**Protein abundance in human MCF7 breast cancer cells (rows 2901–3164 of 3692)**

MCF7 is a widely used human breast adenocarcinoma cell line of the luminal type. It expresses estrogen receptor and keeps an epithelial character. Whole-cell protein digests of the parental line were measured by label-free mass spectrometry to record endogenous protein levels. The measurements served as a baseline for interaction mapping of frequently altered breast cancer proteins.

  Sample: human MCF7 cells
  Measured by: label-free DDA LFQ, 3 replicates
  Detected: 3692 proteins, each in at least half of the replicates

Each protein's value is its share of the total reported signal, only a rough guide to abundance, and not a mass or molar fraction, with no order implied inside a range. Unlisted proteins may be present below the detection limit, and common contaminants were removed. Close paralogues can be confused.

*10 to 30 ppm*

| gene name | description |
| --- | --- |
| ABCC1 | Multidrug resistance-associated protein 1 |
| BRD2 | Bromodomain-containing protein 2 |
| CDC27 | Cell division cycle protein 27 homolog |
| CMTR1 | Cap-specific mRNA (nucleoside-2'-O-)-methyltransferase 1 |
| CRELD2 | Protein disulfide isomerase CRELD2 |
| DCAF13 | DDB1- and CUL4-associated factor 13 |
| EIF4EBP1 | Eukaryotic translation initiation factor 4E-binding protein 1 |
| FASTKD5 | FAST kinase domain-containing protein 5, mitochondrial |
| GRK2 | Beta-adrenergic receptor kinase 1 |
| HSPA2 | Heat shock-related 70 kDa protein 2 |
| LSM7 | U6 snRNA-associated Sm-like protein LSm7 |
| MARCHF5 | E3 ubiquitin-protein ligase MARCHF5 |
| MICU2 | Calcium uptake protein 2, mitochondrial |
| MTOR | Serine/threonine-protein kinase mTOR |
| PBRM1 | Protein polybromo-1 |
| RAB3GAP1 | Rab3 GTPase-activating protein catalytic subunit |
| RBM19 | Probable RNA-binding protein 19 |
| RBM47 | RNA-binding protein 47 |
| RCN1 | Reticulocalbin-1 |
| SLC44A2 | Choline transporter-like protein 2 |
| SLC5A6 | Sodium-dependent multivitamin transporter |
| SPRYD7 | SPRY domain-containing protein 7 |
| SRGAP2 | SLIT-ROBO Rho GTPase-activating protein 2 |
| TAP2 | Antigen peptide transporter 2 |
| TRIM24 | Transcription intermediary factor 1-alpha |
| UBE2T | Ubiquitin-conjugating enzyme E2 T |

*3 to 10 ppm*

| gene | protein name |
| --- | --- |
| AASDHPPT | L-aminoadipate-semialdehyde dehydrogenase-phosphopantetheinyl transferase |
| ABR | Active breakpoint cluster region-related protein |
| AFDN | Afadin |
| AKAP8L | A-kinase anchor protein 8-like |
| AKR1C1 | Aldo-keto reductase family 1 member C1 |
| ALAD | Delta-aminolevulinic acid dehydratase |
| ALG13 | UDP-N-acetylglucosamine transferase subunit ALG13 |
| ALG2 | Alpha-1,3/1,6-mannosyltransferase ALG2 |
| ARAF | Serine/threonine-protein kinase A-Raf |
| ARHGAP17 | Rho GTPase-activating protein 17 |
| ARIH1 | E3 ubiquitin-protein ligase ARIH1 |
| ARL2 | ADP-ribosylation factor-like protein 2 |
| ARL6IP4 | ADP-ribosylation factor-like protein 6-interacting protein 4 |
| ARMC6 | Armadillo repeat-containing protein 6 |
| ARMCX3 | Armadillo repeat-containing X-linked protein 3 |
| ASAH1 | Acid ceramidase |
| ASH2L | Set1/Ash2 histone methyltransferase complex subunit ASH2 |
| ATP9A | Probable phospholipid-transporting ATPase IIA |
| ATPAF2 | ATP synthase mitochondrial F1 complex assembly factor 2 |
| ATRX | Transcriptional regulator ATRX |
| ATXN10 | Ataxin-10 |
| AURKB | Aurora kinase B |
| BCS1L | Mitochondrial chaperone BCS1 |
| BRCC3 | Lys-63-specific deubiquitinase BRCC36 |
| BUD23 | 18S rRNA (guanine-N(7))-methyltransferase |
| C9orf78 | Splicing factor C9orf78 |
| CAMK2G/CAMK2B | Calcium/calmodulin-dependent protein kinase type II subunit gamma |
| CARMIL1 | F-actin-uncapping protein LRRC16A |
| CCND1 | G1/S-specific cyclin-D1 |
| CDC40 | Pre-mRNA-processing factor 17 |
| CDIPT | CDP-diacylglycerol--inositol 3-phosphatidyltransferase |
| CFL2 | Cofilin-2 |
| CHAMP1 | Chromosome alignment-maintaining phosphoprotein 1 |
| CHCHD4 | Mitochondrial intermembrane space import and assembly protein 40 |
| CLASP2 | CLIP-associating protein 2 |
| CNN2 | Calponin-2 |
| CNN3 | Calponin-3 |
| CNOT2 | CCR4-NOT transcription complex subunit 2 |
| COA3 | Cytochrome c oxidase assembly factor 3 homolog, mitochondrial |
| COASY | Bifunctional coenzyme A synthase |
| COG2 | Conserved oligomeric Golgi complex subunit 2 |
| COG5 | Conserved oligomeric Golgi complex subunit 5 |
| COMMD9 | COMM domain-containing protein 9 |
| CORO1A | Coronin-1A |
| CTSC | Dipeptidyl peptidase 1 |
| CUL5 | Cullin-5 |
| DAGLB | Diacylglycerol lipase-beta |
| DBT | Lipoamide acyltransferase component of branched-chain alpha-keto acid dehydrogenase complex, mitochondrial |
| DDR1 | Epithelial discoidin domain-containing receptor 1 |
| DECR2 | Peroxisomal 2,4-dienoyl-CoA reductase [(3E)-enoyl-CoA-producing] |
| DHPS | Deoxyhypusine synthase |
| DHX40 | Probable ATP-dependent RNA helicase DHX40 |
| DIS3 | Exosome complex exonuclease RRP44 |
| DMAP1 | DNA methyltransferase 1-associated protein 1 |
| DNAJB6/DNAJB8 | DnaJ homolog subfamily B member 6 |
| DNASE2 | Deoxyribonuclease-2-alpha |
| DOCK7 | Dedicator of cytokinesis protein 7 |
| DPF2 | Zinc finger protein ubi-d4 |
| DTX3L | E3 ubiquitin-protein ligase DTX3L |
| EHMT1 | Histone-lysine N-methyltransferase EHMT1 |
| ELMOD2 | ELMO domain-containing protein 2 |
| ENDOD1 | Endonuclease domain-containing 1 protein |
| EPB41L5 | Band 4.1-like protein 5 |
| EPM2AIP1 | EPM2A-interacting protein 1 |
| ESRP2 | Epithelial splicing regulatory protein 2 |
| EXOC7 | Exocyst complex component 7 |
| EXOC8 | Exocyst complex component 8 |
| FAAH | Fatty-acid amide hydrolase 1 |
| FAHD2A/FAHD2B | Oxaloacetate tautomerase FAHD2A, mitochondrial |
| FAM241A | Uncharacterized protein FAM241A |
| FASTKD2 | FAST kinase domain-containing protein 2, mitochondrial |
| FBXO22 | F-box only protein 22 |
| FHL2 | Four and a half LIM domains protein 2 |
| FKBP11 | Peptidyl-prolyl cis-trans isomerase FKBP11 |
| FMC1 | Protein FMC1 homolog |
| FNBP1 | Formin-binding protein 1 |
| FUCA2 | Plasma alpha-L-fucosidase |
| GALC | Galactocerebrosidase |
| GALNS | N-acetylgalactosamine-6-sulfatase |
| GALNT4 | Polypeptide N-acetylgalactosaminyltransferase 4 |
| GATD1 | Glutamine amidotransferase-like class 1 domain-containing protein 1 |
| GLTP | Glycolipid transfer protein |
| GLYR1 | Cytokine-like nuclear factor N-PAC |
| GOSR1 | Golgi SNAP receptor complex member 1 |
| GPATCH4 | G patch domain-containing protein 4 |
| GPC1 | Glypican-1 |
| GREB1 | Protein GREB1 |
| GSE1 | Genetic suppressor element 1 |
| GSKIP | GSK3B-interacting protein |
| GSTT1 | Glutathione S-transferase theta-1 |
| HELLS | Lymphoid-specific helicase |
| HMG20A | High mobility group protein 20A |
| HOOK1 | Protein Hook homolog 1 |
| HPDL | 4-hydroxyphenylpyruvate dioxygenase-like protein |
| HTT | Huntingtin |
| IAH1 | Isoamyl acetate-hydrolyzing esterase 1 homolog |
| ILK | Scaffold protein ILK |
| IMPA1 | Inositol monophosphatase 1 |
| ITCH | E3 ubiquitin-protein ligase Itchy homolog |
| ITGB5 | Integrin beta-5 |
| ITPRID2 | Protein ITPRID2 |
| KIF20A | Kinesin-like protein KIF20A |
| KIF22 | Kinesin-like protein KIF22 |
| KIF2C | Kinesin-like protein KIF2C |
| KIFC1 | Kinesin-like protein KIFC1 |
| L1CAM | Neural cell adhesion molecule L1 |
| LAMTOR4 | Ragulator complex protein LAMTOR4 |
| LANCL2 | LanC-like protein 2 |
| LIG3 | DNA ligase 3 |
| LMAN2L | VIP36-like protein |
| LRRC1 | Leucine-rich repeat-containing protein 1 |
| LRRFIP2 | Leucine-rich repeat flightless-interacting protein 2 |
| LRWD1 | Leucine-rich repeat and WD repeat-containing protein 1 |
| MCRIP1 | Mapk-regulated corepressor-interacting protein 1 |
| MEAK7 | MTOR-associated protein MEAK7 |
| MFN1 | Mitofusin-1 |
| MIDEAS | Mitotic deacetylase-associated SANT domain protein |
| MIEN1 | Migration and invasion enhancer 1 |
| MLH1 | DNA mismatch repair protein Mlh1 |
| MMTAG2 | Multiple myeloma tumor-associated protein 2 |
| MORC2 | ATPase MORC2 |
| MOV10 | Helicase MOV-10 |
| MRPL18 | Large ribosomal subunit protein uL18m |
| MRPL2 | Large ribosomal subunit protein uL2m |
| MRPL20 | Large ribosomal subunit protein bL20m |
| MRPL23 | Large ribosomal subunit protein uL23m |
| MRPL47 | Large ribosomal subunit protein uL29m |
| MRPL55 | Large ribosomal subunit protein mL55 |
| MT-ND5 | NADH-ubiquinone oxidoreductase chain 5 |
| MYO18A | Unconventional myosin-XVIIIa |
| NAB2 | NGFI-A-binding protein 2 |
| NAE1 | NEDD8-activating enzyme E1 regulatory subunit |
| NBN | Nibrin |
| NCDN | Neurochondrin |
| NDUFB1 | NADH dehydrogenase [ubiquinone] 1 beta subcomplex subunit 1 |
| NDUFB8 | NADH dehydrogenase [ubiquinone] 1 beta subcomplex subunit 8, mitochondrial |
| NDUFS4 | NADH dehydrogenase [ubiquinone] iron-sulfur protein 4, mitochondrial |
| NECAP2 | Adaptin ear-binding coat-associated protein 2 |
| NEU1 | Sialidase-1 |
| NFKB1 | Nuclear factor NF-kappa-B p105 subunit |
| NLE1 | Notchless protein homolog 1 |
| NMI | N-myc-interactor |
| NSUN5 | 28S rRNA (cytosine-C(5))-methyltransferase |
| NUP58 | Nucleoporin p58/p45 |
| OCLN | Occludin |
| OGFOD1 | Prolyl 3-hydroxylase OGFOD1 |
| OVCA2 | Esterase OVCA2 |
| PACS1 | Phosphofurin acidic cluster sorting protein 1 |
| PAK1IP1 | p21-activated protein kinase-interacting protein 1 |
| PCCB | Propionyl-CoA carboxylase beta chain, mitochondrial |
| PDF | Peptide deformylase, mitochondrial |
| PDPR | Pyruvate dehydrogenase phosphatase regulatory subunit, mitochondrial |
| PHC3 | Polyhomeotic-like protein 3 |
| PIH1D1 | PIH1 domain-containing protein 1 |
| PIN4 | Peptidyl-prolyl cis-trans isomerase NIMA-interacting 4 |
| PIR | Pirin |
| PLBD2 | Putative phospholipase B-like 2 |
| PLEKHA6 | Pleckstrin homology domain-containing family A member 6 |
| POLR2J/POLR2J3/POLR2J2 | DNA-directed RNA polymerase II subunit RPB11-a |
| PPIL3 | Peptidyl-prolyl cis-trans isomerase-like 3 |
| PPP1R3D | Protein phosphatase 1 regulatory subunit 3D |
| PPP1R9B | Neurabin-2 |
| PPP2R5C | Serine/threonine-protein phosphatase 2A 56 kDa regulatory subunit gamma isoform |
| PPP6R1 | Serine/threonine-protein phosphatase 6 regulatory subunit 1 |
| PPWD1 | Peptidylprolyl isomerase domain and WD repeat-containing protein 1 |
| PRAF2 | PRA1 family protein 2 |
| PRIM2 | DNA primase large subunit |
| PRPSAP2 | Phosphoribosyl pyrophosphate synthase-associated protein 2 |
| PRSS8 | Prostasin |
| PSMB3 | Proteasome subunit beta type-3 |
| PSMB4 | Proteasome subunit beta type-4 |
| PSPH | Phosphoserine phosphatase |
| QTRT2 | Queuine tRNA-ribosyltransferase accessory subunit 2 |
| RAB27B | Ras-related protein Rab-27B |
| RAB31 | Ras-related protein Rab-31 |
| RAB4A | Ras-related protein Rab-4A |
| RAP2B | Ras-related protein Rap-2b |
| RBBP6 | E3 ubiquitin-protein ligase RBBP6 |
| RBM26 | RNA-binding protein 26 |
| RDH14 | Retinol dehydrogenase 14 |
| REEP4 | Receptor expression-enhancing protein 4 |
| RGS10 | Regulator of G-protein signaling 10 |
| RNF213 | E3 ubiquitin-protein ligase RNF213 |
| ROCK1 | Rho-associated protein kinase 1 |
| RPRD1A | Regulation of nuclear pre-mRNA domain-containing protein 1A |
| RPS6KA1 | Ribosomal protein S6 kinase alpha-1 |
| RXRA | Retinoic acid receptor RXR-alpha |
| SAMHD1 | Deoxynucleoside triphosphate triphosphohydrolase SAMHD1 |
| SAP30 | Histone deacetylase complex subunit SAP30 |
| SCYL2 | SCY1-like protein 2 |
| SEMA4C | Semaphorin-4C |
| SFXN3 | Sideroflexin-3 |
| SIL1 | Nucleotide exchange factor SIL1 |
| SLC25A12 | Electrogenic aspartate/glutamate antiporter SLC25A12, mitochondrial |
| SLC25A15 | Mitochondrial ornithine transporter 1 |
| SMAD3 | Mothers against decapentaplegic homolog 3 |
| SMYD5 | Protein-lysine N-trimethyltransferase SMYD5 |
| SNAPIN | SNARE-associated protein Snapin |
| SNTB2 | Beta-2-syntrophin |
| SOAT1 | Sterol O-acyltransferase 1 |
| SPECC1 | Cytospin-B |
| SPG21 | Maspardin |
| SPRYD4 | SPRY domain-containing protein 4 |
| SRA1 | Steroid receptor RNA activator 1 |
| SRPK2 | SRSF protein kinase 2 |
| STRN | Striatin |
| SYVN1 | E3 ubiquitin-protein ligase synoviolin |
| TACC1 | Transforming acidic coiled-coil-containing protein 1 |
| TBC1D10B | TBC1 domain family member 10B |
| TBC1D23 | TBC1 domain family member 23 |
| TBK1 | Serine/threonine-protein kinase TBK1 |
| THOC7 | THO complex subunit 7 |
| TIGAR | Fructose-2,6-bisphosphatase TIGAR |
| TIMP1 | Metalloproteinase inhibitor 1 |
| TLK2 | Serine/threonine-protein kinase tousled-like 2 |
| TMEM14C | Transmembrane protein 14C |
| TMEM87A | Transmembrane protein 87A |
| TOR1B | Torsin-1B |
| TPRN | Taperin |
| TRIM56 | E3 ubiquitin-protein ligase TRIM56 |
| TRMT1L | tRNA (guanine(27)-N(2))-dimethyltransferase |
| TSPYL1 | Testis-specific Y-encoded-like protein 1 |
| TXNDC9 | Thioredoxin domain-containing protein 9 |
| UBE2A | Ubiquitin-conjugating enzyme E2 A |
| UBQLN2 | Ubiquilin-2 |
| UBQLN4 | Ubiquilin-4 |
| UQCC2 | Ubiquinol-cytochrome c reductase complex assembly factor 2 |
| URB2 | Unhealthy ribosome biogenesis protein 2 homolog |
| USP47 | Ubiquitin carboxyl-terminal hydrolase 47 |
| VMA12 | Vacuolar ATPase assembly protein VMA12 |
| VMA22 | Vacuolar ATPase assembly protein VMA22 |
| VPS16 | Vacuolar protein sorting-associated protein 16 homolog |
| VPS25 | Vacuolar protein-sorting-associated protein 25 |
| WDFY1 | WD repeat and FYVE domain-containing protein 1 |
| WFS1 | Wolframin |
| ZFYVE21 | Zinc finger FYVE domain-containing protein 21 |
| ZMYM2 | Zinc finger MYM-type protein 2 |
| ZNF512B | Zinc finger protein 512B |